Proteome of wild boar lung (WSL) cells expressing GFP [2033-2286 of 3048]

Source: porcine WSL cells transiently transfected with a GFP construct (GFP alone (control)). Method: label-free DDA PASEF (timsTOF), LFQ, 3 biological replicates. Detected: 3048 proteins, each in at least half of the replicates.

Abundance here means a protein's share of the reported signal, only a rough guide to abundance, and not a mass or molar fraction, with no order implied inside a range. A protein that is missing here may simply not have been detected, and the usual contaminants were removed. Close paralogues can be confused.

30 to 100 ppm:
id,protein_name
ACY1,Aminoacylase-1
AKR1E2,"1,5-anhydro-D-fructose reductase"
COASY,Bifunctional coenzyme A synthase
ENSSSCP00000000122,ENSSSCG00000000118 MICAL like 1 - VGNC Symbol VGNC:90209
ENSSSCP00000000282,ENSSSCG00000000267 MYG1 exonuclease - VGNC Symbol VGNC:90509
ENSSSCP00000000577,ENSSSCG00000000547 mitochondrial ribosomal protein S35 - VGNC Symbol VGNC:103303
ENSSSCP00000000629,ENSSSCG00000000599 deoxyribose-phosphate aldolase - VGNC Symbol VGNC:87260
ENSSSCP00000001155,ENSSSCG00000001085 doublecortin domain containing 2 - VGNC Symbol VGNC:87181
ENSSSCP00000002207,ENSSSCG00000002020 neuroguidin - NCBI gene (formerly Entrezgene) 100513213
ENSSSCP00000002492,ENSSSCG00000002295 vesicle transport through interaction with t-SNAREs 1B - VGNC Symbol VGNC:94880
ENSSSCP00000003022,ENSSSCG00000002802 GINS complex subunit 3 - VGNC Symbol VGNC:88452
ENSSSCP00000003769,ENSSSCG00000003471 EPH receptor A2 - VGNC Symbol VGNC:87731
ENSSSCP00000003969,ENSSSCG00000003664 peptidylprolyl isomerase E - VGNC Symbol VGNC:98537
ENSSSCP00000004004,ENSSSCG00000003697 NDC80 kinetochore complex component - VGNC Symbol VGNC:90623
ENSSSCP00000004014,ENSSSCG00000003707 NPC intracellular cholesterol transporter 1 - VGNC Symbol VGNC:98521
ENSSSCP00000004685,ENSSSCG00000004342 NADH:ubiquinone oxidoreductase complex assembly factor 4 - VGNC Symbol VGNC:90641
ENSSSCP00000005302,ENSSSCG00000004927 caseinolytic mitochondrial matrix peptidase chaperone subunit X - VGNC Symbol VGNC:86780
ENSSSCP00000006354,ENSSSCG00000005943 ST3 beta-galactoside alpha-2 3-sialyltransferase 1 - VGNC Symbol VGNC:98863
ENSSSCP00000006501,ENSSSCG00000006090 mitochondrial transcription termination factor 3 - VGNC Symbol VGNC:90442
ENSSSCP00000006718,ENSSSCG00000006301 TOR signaling pathway regulator - VGNC Symbol VGNC:94002
ENSSSCP00000006894,ENSSSCG00000006469 mitochondrial ribosomal protein L24 - VGNC Symbol VGNC:90357
ENSSSCP00000006950,ENSSSCG00000006522 glucosylceramidase beta - VGNC Symbol VGNC:98802
ENSSSCP00000006976,ENSSSCG00000006544 ubiquitin conjugating enzyme E2 Q1 - VGNC Symbol VGNC:98888
ENSSSCP00000007110,ENSSSCG00000006667 bolA family member 1 - VGNC Symbol VGNC:85860
ENSSSCP00000008069,ENSSSCG00000007556 proteasome assembly chaperone 3 - VGNC Symbol VGNC:91929
ENSSSCP00000008130,ENSSSCG00000007609 actin related protein 2/3 complex subunit 1A - NCBI gene (formerly Entrezgene) 100174963
ENSSSCP00000008324,ENSSSCG00000007795 dCTP pyrophosphatase 1 - HGNC:28777
ENSSSCP00000009019,ENSSSCG00000008451 of 2 Hsap:protein phosphatase Mg2+/Mn2+ dependent 1B - HGNC:9276
ENSSSCP00000009072,ENSSSCG00000008508 family with sequence similarity 98 member A - VGNC Symbol VGNC:87997
ENSSSCP00000010328,ENSSSCG00000009671 PDZ binding kinase - VGNC Symbol VGNC:91200
ENSSSCP00000010448,ENSSSCG00000009786 huntingtin interacting protein 1 related - VGNC Symbol VGNC:88886
ENSSSCP00000010569,ENSSSCG00000009903 coenzyme Q5 methyltransferase - VGNC Symbol VGNC:97938
ENSSSCP00000011166,ENSSSCG00000010477 centrosomal protein 55 - VGNC Symbol VGNC:86572
ENSSSCP00000011250,ENSSSCG00000010560 mitochondrial ribosomal protein L43 - VGNC Symbol VGNC:90368
ENSSSCP00000011270,ENSSSCG00000010579 golgi brefeldin A resistant guanine nucleotide exchange factor 1 - VGNC Symbol VGNC:88375
ENSSSCP00000011322,ENSSSCG00000010628 SHOC2 leucine rich repeat scaffold protein - VGNC Symbol VGNC:98318
ENSSSCP00000011387,ENSSSCG00000010688 minichromosome maintenance complex binding protein - VGNC Symbol VGNC:90077
ENSSSCP00000011389,ENSSSCG00000010690 SEC23 interacting protein - VGNC Symbol VGNC:92675
ENSSSCP00000011449,ENSSSCG00000010739 C-terminal binding protein 2 - VGNC Symbol VGNC:87054
ENSSSCP00000012061,ENSSSCG00000011313 LIM domain containing 1 - VGNC Symbol VGNC:89725
ENSSSCP00000012297,ENSSSCG00000011538 LIM and cysteine rich domains 1 - VGNC Symbol VGNC:89756
ENSSSCP00000012300,ENSSSCG00000011542 THUMP domain containing 3 - VGNC Symbol VGNC:93972
ENSSSCP00000012512,ENSSSCG00000011741 golgi integral membrane protein 4 - VGNC Symbol VGNC:88555
ENSSSCP00000012761,ENSSSCG00000011977 discoidin CUB and LCCL domain containing 2 - VGNC Symbol VGNC:87180
ENSSSCP00000013059,ENSSSCG00000012271 RNA binding motif protein 10 - VGNC Symbol VGNC:92144
ENSSSCP00000013310,ENSSSCG00000012517 of 1 Hsap:thymosin beta 15A - HGNC:30744
ENSSSCP00000013453,ENSSSCG00000012654 of 2 Hsap:UTP14A small subunit processome component - HGNC:10665
ENSSSCP00000013646,ENSSSCG00000012836 adaptor related protein complex 2 subunit alpha 2 - VGNC Symbol VGNC:85384
ENSSSCP00000013647,ENSSSCG00000012837 chitinase domain containing 1 - VGNC Symbol VGNC:86644
ENSSSCP00000013654,ENSSSCG00000012844 solute carrier family 25 member 22 - VGNC Symbol VGNC:92999
ENSSSCP00000013694,ENSSSCG00000012880 carnitine palmitoyltransferase 1A - VGNC Symbol VGNC:86964
ENSSSCP00000013783,ENSSSCG00000012963 spliceosome associated factor 1 recruiter of U4/U6.U5 tri-snRNP - VGNC Symbol VGNC:92582
ENSSSCP00000013892,ENSSSCG00000013062 metastasis associated 1 family member 2 - VGNC Symbol VGNC:90435
ENSSSCP00000014873,ENSSSCG00000013988 iron-sulfur cluster assembly factor IBA57 - VGNC Symbol VGNC:89016
ENSSSCP00000014960,ENSSSCG00000014068 UTP15 small subunit processome component - VGNC Symbol VGNC:94782
ENSSSCP00000015844,ENSSSCG00000014924 cathepsin C - VGNC Symbol VGNC:87075
ENSSSCP00000016387,ENSSSCG00000015455 cullin 1 - VGNC Symbol VGNC:87087
ENSSSCP00000017183,ENSSSCG00000016220 aspartyl aminopeptidase - VGNC Symbol VGNC:96230
ENSSSCP00000017920,ENSSSCG00000016911 Mtr4 exosome RNA helicase - VGNC Symbol VGNC:90470
ENSSSCP00000017959,ENSSSCG00000016778 neurolysin - VGNC Symbol VGNC:90780
ENSSSCP00000018929,ENSSSCG00000017870 nuclear cap binding subunit 3 - VGNC Symbol VGNC:90605
ENSSSCP00000019135,ENSSSCG00000018065 mitochondrially encoded NADH:ubiquinone oxidoreductase core subunit 1 - VGNC Symbol VGNC:99793
ENSSSCP00000019884,ENSSSCG00000017205 SAP30 binding protein - VGNC Symbol VGNC:92576
ENSSSCP00000020301,ENSSSCG00000024895 golgi associated gamma adaptin ear containing ARF binding protein 1 - VGNC Symbol VGNC:88431
ENSSSCP00000020316,ENSSSCG00000028531 of 2 Hsap:SH3 domain binding protein 1 - HGNC:10824
ENSSSCP00000021047,ENSSSCG00000021259 cytidine deaminase - VGNC Symbol VGNC:86439
ENSSSCP00000021248,ENSSSCG00000024983 ribosomal L24 domain containing 1 - VGNC Symbol VGNC:103167
ENSSSCP00000021599,ENSSSCG00000021672 WW domain binding protein 2 - VGNC Symbol VGNC:94899
ENSSSCP00000021687,ENSSSCG00000022507 RNA polymerase II I and III subunit H - VGNC Symbol VGNC:91652
ENSSSCP00000022051,ENSSSCG00000031789 acyl-CoA synthetase long chain family member 5 - VGNC Symbol VGNC:85034
ENSSSCP00000022216,ENSSSCG00000004705 microtubule associated protein 1A - VGNC Symbol VGNC:89978
ENSSSCP00000022510,ENSSSCG00000030426 chromosome 1 C9orf78 homolog - VGNC Symbol VGNC:85975
ENSSSCP00000022710,ENSSSCG00000026302 marker of proliferation Ki-67 - VGNC Symbol VGNC:90244
ENSSSCP00000023786,ENSSSCG00000023973 NOC2 like nucleolar associated transcriptional repressor - VGNC Symbol VGNC:90807
ENSSSCP00000024254,ENSSSCG00000028943 enoyl-CoA hydratase 1 - VGNC Symbol VGNC:97024
ENSSSCP00000025056,ENSSSCG00000027166 BICD cargo adaptor 2 - VGNC Symbol VGNC:85819
ENSSSCP00000025220,ENSSSCG00000027472 grancalcin - VGNC Symbol VGNC:95726
ENSSSCP00000025596,ENSSSCG00000024667 mitochondrial calcium uptake 2 - VGNC Symbol VGNC:90212
ENSSSCP00000026091,ENSSSCG00000010589 sideroflexin 2 - VGNC Symbol VGNC:92784
ENSSSCP00000026180,ENSSSCG00000030507 survival motor neuron domain containing 1 - VGNC Symbol VGNC:93257
ENSSSCP00000026521,ENSSSCG00000021380 descr. not available
ENSSSCP00000026572,ENSSSCG00000003673 centrosomal protein 192 - VGNC Symbol VGNC:96946
ENSSSCP00000026604,ENSSSCG00000026590 HGH1 homolog - VGNC Symbol VGNC:88871
ENSSSCP00000026744,ENSSSCG00000026706 phosphatidylinositol glycan anchor biosynthesis class S - VGNC Symbol VGNC:91429
ENSSSCP00000027165,ENSSSCG00000029362 charged multivesicular body protein 2A - VGNC Symbol VGNC:86649
ENSSSCP00000027225,ENSSSCG00000004983 of 7 Hsap:MIA SH3 domain ER export factor 2 - HGNC:18432
ENSSSCP00000027607,ENSSSCG00000028020 mitochondrial ribosomal protein S9 - VGNC Symbol VGNC:90401
ENSSSCP00000027688,ENSSSCG00000023677 charged multivesicular body protein 1A - VGNC Symbol VGNC:86648
ENSSSCP00000027841,ENSSSCG00000023935 GDP-mannose pyrophosphorylase A - NCBI gene (formerly Entrezgene) 100623137
ENSSSCP00000027865,ENSSSCG00000024693 mitochondrial ribosomal protein L17 - NCBI gene (formerly Entrezgene) 100512482
ENSSSCP00000027882,ENSSSCG00000016828 of 1 Hsap:DnaJ heat shock protein family (Hsp40) member C21 - HGNC:27030
ENSSSCP00000029145,ENSSSCG00000017306 integrin subunit beta 3 - NCBI gene (formerly Entrezgene) 397063
ENSSSCP00000029257,ENSSSCG00000012787 L1 cell adhesion molecule - HGNC:6470
ENSSSCP00000029636,ENSSSCG00000012102 of 2 Hsap:transducin beta like 1 Y-linked - HGNC:18502
ENSSSCP00000029850,ENSSSCG00000007521 negative elongation factor complex member C/D - VGNC Symbol VGNC:98153
ENSSSCP00000030010,ENSSSCG00000012619 septin 6 - VGNC Symbol VGNC:92723
ENSSSCP00000030069,ENSSSCG00000006369 F11 receptor - VGNC Symbol VGNC:87857
ENSSSCP00000031263,ENSSSCG00000012642 stromal antigen 2 - VGNC Symbol VGNC:93525
ENSSSCP00000032135,ENSSSCG00000037439 trafficking protein particle complex 4 - VGNC Symbol VGNC:94376
ENSSSCP00000032187,ENSSSCG00000035973 LSM6 homolog U6 small nuclear RNA and mRNA degradation associated - VGNC Symbol VGNC:89875
ENSSSCP00000032262,ENSSSCG00000032408 caspase 7 - VGNC Symbol VGNC:86203
ENSSSCP00000032397,ENSSSCG00000002722 DEAD-box helicase 19B - HGNC:2742
ENSSSCP00000032510,ENSSSCG00000033919 doublecortin like kinase 1 - HGNC:2700
ENSSSCP00000033111,ENSSSCG00000036758 heat shock protein family A (Hsp70) member 12A - VGNC Symbol VGNC:96684
ENSSSCP00000033720,ENSSSCG00000039873 dicarbonyl and L-xylulose reductase - VGNC Symbol VGNC:98985
ENSSSCP00000034129,ENSSSCG00000039324 FLII actin remodeling protein - VGNC Symbol VGNC:88154
ENSSSCP00000035074,ENSSSCG00000029539 RAB23 member RAS onco family - VGNC Symbol VGNC:98245
ENSSSCP00000035097,ENSSSCG00000023142 guanidinoacetate N-methyltransferase - VGNC Symbol VGNC:88342
ENSSSCP00000035597,ENSSSCG00000010311 calcium/calmodulin dependent protein kinase II gamma - VGNC Symbol VGNC:86157
ENSSSCP00000035930,ENSSSCG00000033272 DnaJ heat shock protein family (Hsp40) member B6 - HGNC:14888
ENSSSCP00000035995,ENSSSCG00000007719 of 1 Hsap:CAP-Gly domain containing linker protein 2 - HGNC:2586
ENSSSCP00000036244,ENSSSCG00000009172 protein phosphatase 3 catalytic subunit alpha - VGNC Symbol VGNC:98218
ENSSSCP00000036579,ENSSSCG00000004276 small ArfGAP 1 - VGNC Symbol VGNC:93223
ENSSSCP00000037253,ENSSSCG00000009942 D-amino acid oxidase - VGNC Symbol VGNC:87155
ENSSSCP00000037611,ENSSSCG00000022912 5-nucleotidase cytosolic IIIA - VGNC Symbol VGNC:98162
ENSSSCP00000038212,ENSSSCG00000011762 actin like 6A - VGNC Symbol VGNC:85042
ENSSSCP00000038369,ENSSSCG00000034814 MRT4 homolog ribosome maturation factor - VGNC Symbol VGNC:90405
ENSSSCP00000038763,ENSSSCG00000008337 AP2 associated kinase 1 - VGNC Symbol VGNC:100379
ENSSSCP00000039080,ENSSSCG00000010822 3(2) 5-bisphosphate nucleotidase 1 - VGNC Symbol VGNC:96673
ENSSSCP00000039335,ENSSSCG00000027763 NADH:ubiquinone oxidoreductase complex assembly factor 2 - VGNC Symbol VGNC:90639
ENSSSCP00000039526,ENSSSCG00000009773 Rab interacting lysosomal protein like 1 - VGNC Symbol VGNC:92304
ENSSSCP00000039563,ENSSSCG00000039882 HtrA serine peptidase 2 - VGNC Symbol VGNC:89004
ENSSSCP00000039966,ENSSSCG00000032842 GIPC PDZ domain containing family member 1 - VGNC Symbol VGNC:88453
ENSSSCP00000040254,ENSSSCG00000014364 eukaryotic translation initiation factor 4E binding protein 3 - NCBI gene (formerly Entrezgene) 100529254
ENSSSCP00000040428,ENSSSCG00000003780 crystallin zeta - VGNC Symbol VGNC:87025
ENSSSCP00000040582,ENSSSCG00000021292 oxysterol binding protein like 9 - VGNC Symbol VGNC:91075
ENSSSCP00000041345,ENSSSCG00000013860 calcium homeostasis endoplasmic reticulum protein - VGNC Symbol VGNC:86639
ENSSSCP00000041384,ENSSSCG00000002505 poly(A) polymerase alpha - HGNC:14981
ENSSSCP00000041504,ENSSSCG00000002009 phosphoenolpyruvate carboxykinase 2 mitochondrial - VGNC Symbol VGNC:91223
ENSSSCP00000042039,ENSSSCG00000030186 kinesin family member 2A - VGNC Symbol VGNC:89467
ENSSSCP00000042445,ENSSSCG00000021170 fatty acyl-CoA reductase 1 - VGNC Symbol VGNC:88010
ENSSSCP00000042683,ENSSSCG00000008990 descr. not available
ENSSSCP00000042797,ENSSSCG00000034810 penta-EF-hand domain containing 1 - VGNC Symbol VGNC:91305
ENSSSCP00000043037,ENSSSCG00000035741 torsin 1A interacting protein 2 - VGNC Symbol VGNC:94318
ENSSSCP00000043118,ENSSSCG00000036049 paternally expressed 10 - NCBI gene (formerly Entrezgene) 654416
ENSSSCP00000043702,ENSSSCG00000000370 diacylglycerol kinase alpha - VGNC Symbol VGNC:87269
ENSSSCP00000044260,ENSSSCG00000015814 of 1 Hsap:transforming acidic coiled-coil containing protein 1 - HGNC:11522
ENSSSCP00000044498,ENSSSCG00000038132 interferon regulatory factor 2 binding protein 2 - VGNC Symbol VGNC:89205
ENSSSCP00000044501,ENSSSCG00000034647 mitochondrial ribosomal protein S15 - VGNC Symbol VGNC:98503
ENSSSCP00000044515,ENSSSCG00000036039 RAB4A member RAS onco family - VGNC Symbol VGNC:98270
ENSSSCP00000044921,ENSSSCG00000031302 C-terminal binding protein 1 - VGNC Symbol VGNC:87053
ENSSSCP00000044965,ENSSSCG00000034151 arginyl aminopeptidase - VGNC Symbol VGNC:95469
ENSSSCP00000045253,ENSSSCG00000031882 polyribonucleotide nucleotidyltransferase 1 - VGNC Symbol VGNC:91612
ENSSSCP00000045350,ENSSSCG00000003263 pre-mRNA processing factor 31 - VGNC Symbol VGNC:91841
ENSSSCP00000045818,ENSSSCG00000031627 WW domain binding protein 4 - VGNC Symbol VGNC:94900
ENSSSCP00000046523,ENSSSCG00000045005 family with sequence similarity 133 member B - HGNC:28629
ENSSSCP00000046620,ENSSSCG00000036560 pro-apoptotic WT1 regulator - VGNC Symbol VGNC:91191
ENSSSCP00000046854,ENSSSCG00000032397 lamin B receptor - VGNC Symbol VGNC:98068
ENSSSCP00000047143,ENSSSCG00000008677 transforming acidic coiled-coil containing protein 3 - VGNC Symbol VGNC:93699
ENSSSCP00000047843,ENSSSCG00000014794 nucleoporin 98 and 96 - VGNC Symbol VGNC:90988
ENSSSCP00000048355,ENSSSCG00000011317 FYVE and coiled-coil domain autophagy adaptor 1 - VGNC Symbol VGNC:88275
ENSSSCP00000049203,ENSSSCG00000038943 target of myb1 membrane trafficking protein - VGNC Symbol VGNC:95552
ENSSSCP00000049912,ENSSSCG00000011535 ADP ribosylation factor like GTPase 8B - NCBI gene (formerly Entrezgene) 100515580
ENSSSCP00000050151,ENSSSCG00000010189 nucleoporin 133 - VGNC Symbol VGNC:90972
ENSSSCP00000051298,ENSSSCG00000007709 transducin beta like 2 - VGNC Symbol VGNC:93789
ENSSSCP00000051725,ENSSSCG00000008352 partner of NOB1 homolog - HGNC:32790
ENSSSCP00000051732,ENSSSCG00000036960 NOP10 ribonucleoprotein - VGNC Symbol VGNC:90819
ENSSSCP00000052092,ENSSSCG00000011731 structural maintenance of chromosomes 4 - VGNC Symbol VGNC:93240
ENSSSCP00000052322,ENSSSCG00000029901 ubiquitin conjugating enzyme E2 O - VGNC Symbol VGNC:94649
ENSSSCP00000053028,ENSSSCG00000033744 of 2 Hsap:bolA family member 2B - HGNC:32479
ENSSSCP00000053183,ENSSSCG00000017895 rabaptin RAB GTPase binding effector protein 1 - VGNC Symbol VGNC:99032
ENSSSCP00000053477,ENSSSCG00000037869 NADH:ubiquinone oxidoreductase subunit A5 - HGNC:7688
ENSSSCP00000054204,ENSSSCG00000026025 3-hydroxy-3-methylglutaryl-CoA lyase - VGNC Symbol VGNC:88904
ENSSSCP00000054257,ENSSSCG00000036614 phosphoglycolate phosphatase - VGNC Symbol VGNC:91359
ENSSSCP00000054388,ENSSSCG00000004029 QKI KH domain containing RNA binding - VGNC Symbol VGNC:92025
ENSSSCP00000054977,ENSSSCG00000024253 CCCTC-binding factor - VGNC Symbol VGNC:87057
ENSSSCP00000055204,ENSSSCG00000009290 mitochondrial intermediate peptidase - VGNC Symbol VGNC:90236
ENSSSCP00000055290,ENSSSCG00000037120 thymidine kinase 1 - VGNC Symbol VGNC:94007
ENSSSCP00000055295,ENSSSCG00000023191 lysophospholipase 2 - VGNC Symbol VGNC:89914
ENSSSCP00000055323,ENSSSCG00000040713 taxilin gamma - HGNC:18578
ENSSSCP00000055660,ENSSSCG00000000580 RecQ like helicase - VGNC Symbol VGNC:92195
ENSSSCP00000056536,ENSSSCG00000032083 mitochondrial ribosomal protein L37 - VGNC Symbol VGNC:90362
ENSSSCP00000057223,ENSSSCG00000040617 TNF alpha induced protein 8 - VGNC Symbol VGNC:94253
ENSSSCP00000057252,ENSSSCG00000033228 sperm associated antigen 9 - VGNC Symbol VGNC:93374
ENSSSCP00000057389,ENSSSCG00000031892 heat shock factor binding protein 1 - VGNC Symbol VGNC:97098
ENSSSCP00000057512,ENSSSCG00000034487 NADH:ubiquinone oxidoreductase subunit B11 - VGNC Symbol VGNC:90645
ENSSSCP00000057689,ENSSSCG00000037468 glucosamine (UDP-N-acetyl)-2-epimerase/N-acetylmannosamine kinase - VGNC Symbol VGNC:103101
ENSSSCP00000057975,ENSSSCG00000036321 TNFRSF1A associated via death domain - VGNC Symbol VGNC:94357
ENSSSCP00000058206,ENSSSCG00000017042 ubiquitin like domain containing CTD phosphatase 1 - VGNC Symbol VGNC:94662
ENSSSCP00000058257,ENSSSCG00000004969 kinesin family member 23 - VGNC Symbol VGNC:103113
ENSSSCP00000058498,ENSSSCG00000000755 ELKS/RAB6-interacting/CAST family member 1 - VGNC Symbol VGNC:87761
ENSSSCP00000058537,ENSSSCG00000033983 ribosomal RNA processing 7 homolog A - HGNC:24286
ENSSSCP00000058605,ENSSSCG00000000877 SCY1 like pseudokinase 2 - VGNC Symbol VGNC:98305
ENSSSCP00000059032,ENSSSCG00000040666 required for excision 1-B domain containing - VGNC Symbol VGNC:92227
ENSSSCP00000059144,ENSSSCG00000014961 CWC15 spliceosome associated protein homolog - VGNC Symbol VGNC:87095
ENSSSCP00000059166,ENSSSCG00000021624 ladinin 1 - VGNC Symbol VGNC:96400
ENSSSCP00000059178,ENSSSCG00000011684 U2 snRNP associated SURP domain containing - VGNC Symbol VGNC:94624
ENSSSCP00000059536,ENSSSCG00000036828 sorting nexin 4 - VGNC Symbol VGNC:93322
ENSSSCP00000059556,ENSSSCG00000040546 paxillin - HGNC:9718
ENSSSCP00000059594,ENSSSCG00000023920 prolyl 3-hydroxylase 1 - HGNC:19316
ENSSSCP00000059773,ENSSSCG00000013655 intercellular adhesion molecule 1 - VGNC Symbol VGNC:89019
ENSSSCP00000060307,ENSSSCG00000000144 thioredoxin 2 - VGNC Symbol VGNC:94602
ENSSSCP00000061467,ENSSSCG00000015648 eukaryotic translation initiation factor 2D - VGNC Symbol VGNC:87613
ENSSSCP00000061480,ENSSSCG00000028475 karyopherin subunit alpha 1 - VGNC Symbol VGNC:89560
ENSSSCP00000061549,ENSSSCG00000022806 lin-7 homolog C crumbs cell polarity complex component - VGNC Symbol VGNC:89732
ENSSSCP00000061880,ENSSSCG00000013245 ADP ribosylation factor GTPase activating protein 2 - VGNC Symbol VGNC:85449
ENSSSCP00000061944,ENSSSCG00000021229 methionine adenosyltransferase 2B - VGNC Symbol VGNC:90040
ENSSSCP00000062242,ENSSSCG00000025525 of 3 Hsap:glutamine amidotransferase like class 1 domain containing 3A - HGNC:1273
ENSSSCP00000062632,ENSSSCG00000015976 lunapark ER junction formation factor - VGNC Symbol VGNC:95970
ENSSSCP00000062652,ENSSSCG00000006926 ral transcription factor IIB - VGNC Symbol VGNC:88731
ENSSSCP00000062757,ENSSSCG00000002776 ATPase H+ transporting V0 subunit d1 - VGNC Symbol VGNC:85667
ENSSSCP00000063269,ENSSSCG00000017227 ferredoxin reductase - VGNC Symbol VGNC:88080
ENSSSCP00000063595,ENSSSCG00000010849 WD repeat domain 26 - VGNC Symbol VGNC:95960
ENSSSCP00000063608,ENSSSCG00000039137 SWI/SNF related matrix associated actin dependent regulator of chromatin subfamily e member 1 - VGNC Symbol VGNC:93235
ENSSSCP00000063687,ENSSSCG00000017022 hyaluronan mediated motility receptor - VGNC Symbol VGNC:88911
ENSSSCP00000063764,ENSSSCG00000011770 DnaJ heat shock protein family (Hsp40) member C19 - NCBI gene (formerly Entrezgene) 100154656
ENSSSCP00000063847,ENSSSCG00000038594 syndecan 4 - VGNC Symbol VGNC:95487
ENSSSCP00000064301,ENSSSCG00000023818 mitochondrial ribosomal protein S27 - HGNC:14512
ENSSSCP00000064308,ENSSSCG00000037310 ATPase H+ transporting accessory protein 1 - VGNC Symbol VGNC:85660
ENSSSCP00000064459,ENSSSCG00000029627 of 2 Hsap:PWP2 small subunit processome component - HGNC:9711
ENSSSCP00000064469,ENSSSCG00000016845 nucleoporin 155 - VGNC Symbol VGNC:90974
ENSSSCP00000064517,ENSSSCG00000039575 paralemmin - VGNC Symbol VGNC:91160
ENSSSCP00000064556,ENSSSCG00000000176 DEAD-box helicase 23 - VGNC Symbol VGNC:103230
ENSSSCP00000064837,ENSSSCG00000005366 nuclear cap binding protein subunit 1 - VGNC Symbol VGNC:90603
ENSSSCP00000064906,ENSSSCG00000013174 catenin delta 1 - VGNC Symbol VGNC:87067
ENSSSCP00000065116,ENSSSCG00000034318 mitochondrial ribosomal protein S25 - VGNC Symbol VGNC:90391
ENSSSCP00000065901,ENSSSCG00000000059 X-ray repair cross complementing 6 - VGNC Symbol VGNC:95011
ENSSSCP00000066659,ENSSSCG00000030049 heteroous nuclear ribonucleoprotein U like 1 - VGNC Symbol VGNC:88926
ENSSSCP00000066690,ENSSSCG00000008747 non-SMC condensin I complex subunit G - VGNC Symbol VGNC:90599
ENSSSCP00000066704,ENSSSCG00000015534 acyl-CoA binding domain containing 6 - VGNC Symbol VGNC:85006
ENSSSCP00000067028,ENSSSCG00000012999 calpain 1 - VGNC Symbol VGNC:86170
ENSSSCP00000067596,ENSSSCG00000023050 septin 10 - VGNC Symbol VGNC:92719
ENSSSCP00000067676,ENSSSCG00000001409 proline rich coiled-coil 2A - VGNC Symbol VGNC:91865
ENSSSCP00000067870,ENSSSCG00000009931 mevalonate kinase - VGNC Symbol VGNC:90490
ENSSSCP00000067943,ENSSSCG00000035658 vacuolar protein sorting 36 homolog - VGNC Symbol VGNC:94850
ENSSSCP00000068117,ENSSSCG00000004044 insulin like growth factor 2 receptor - VGNC Symbol VGNC:89057
ENSSSCP00000068441,ENSSSCG00000006333 NUF2 component of NDC80 kinetochore complex - VGNC Symbol VGNC:90965
ENSSSCP00000068855,ENSSSCG00000009140 caspase 6 - VGNC Symbol VGNC:86202
ENSSSCP00000069080,ENSSSCG00000002707 GABA type A receptor associated protein like 2 - VGNC Symbol VGNC:88296
ENSSSCP00000069144,ENSSSCG00000047420 copine 1 - NCBI gene (formerly Entrezgene) 100233174
ENSSSCP00000069536,ENSSSCG00000002819 ADP ribosylation factor like GTPase 2 binding protein - VGNC Symbol VGNC:85521
ENSSSCP00000069640,ENSSSCG00000036075 WASH complex subunit 3 - HGNC:24256
ENSSSCP00000069700,ENSSSCG00000000981 cysteine rich with EGF like domains 2 - VGNC Symbol VGNC:97942
ENSSSCP00000070318,ENSSSCG00000013347 protein arginine methyltransferase 3 - VGNC Symbol VGNC:91821
ENSSSCP00000070387,ENSSSCG00000017668 vacuole membrane protein 1 - HGNC:29559
ENSSSCP00000070666,ENSSSCG00000029615 vesicle associated membrane protein 7 - VGNC Symbol VGNC:94796
ENSSSCP00000070685,ENSSSCG00000028465 elaC ribonuclease Z 2 - VGNC Symbol VGNC:87636
ENSSSCP00000071254,ENSSSCG00000017191 signal recognition particle 68 - VGNC Symbol VGNC:93460
ENSSSCP00000071501,ENSSSCG00000030478 descr. not available
ENSSSCP00000071821,ENSSSCG00000032235 ADP ribosylation factor GTPase activating protein 1 - VGNC Symbol VGNC:95671
ENSSSCP00000072203,ENSSSCG00000027973 component of oligomeric golgi complex 4 - VGNC Symbol VGNC:86856
ENSSSCP00000072228,ENSSSCG00000010543 ATP binding cassette subfamily C member 2 - VGNC Symbol VGNC:84956
ENSSSCP00000072455,ENSSSCG00000026794 sirtuin 2 - VGNC Symbol VGNC:92885
ENSSSCP00000073052,ENSSSCG00000012257 monoamine oxidase A - VGNC Symbol VGNC:89975
ENSSSCP00000073128,ENSSSCG00000002414 SEL1L adaptor subunit of ERAD E3 ubiquitin ligase - VGNC Symbol VGNC:92687
ENSSSCP00000073414,ENSSSCG00000033291 phosphatidylinositol-5-phosphate 4-kinase type 2 beta - VGNC Symbol VGNC:91454
ENSSSCP00000073540,ENSSSCG00000008629 Rho associated coiled-coil containing protein kinase 2 - HGNC:10252
ENSSSCP00000073741,ENSSSCG00000001008 biphenyl hydrolase like - VGNC Symbol VGNC:85864
HEBP1,Heme-binding protein 1
MYL9,Myosin regulatory light polypeptide 9
NRM,Nurim
RAB34,Ras-related protein Rab-34
RAE1,mRNA export factor
STEAP1,STEAP1 protein